**SCO2397 (Oxidoreductase) in Streptomyces coelicolor**

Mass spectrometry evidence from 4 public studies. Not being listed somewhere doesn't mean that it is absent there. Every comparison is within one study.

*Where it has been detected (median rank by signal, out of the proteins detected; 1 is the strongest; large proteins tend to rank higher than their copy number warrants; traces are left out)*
cultured cells [#840 of 1700 (3 studies, 490 to 850)]

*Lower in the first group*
mycelium of Streptomyces coelicolor M145 from batch fermentations | 41 h vs 29 h after inoculation (after vs before phosphate depletion) | quantified only in M145 29 h (n=3)
Streptomyces coelicolor colonies grown on SFM agar | strain 2H1I vs wild type | 3.1× (n=3)
Streptomyces coelicolor colonies grown on SFM agar | strain 8H1B vs wild type | 1.6× (n=3)
Streptomyces coelicolor colonies grown on SFM agar | strain 9H1B vs wild type | 1.5× (n=3)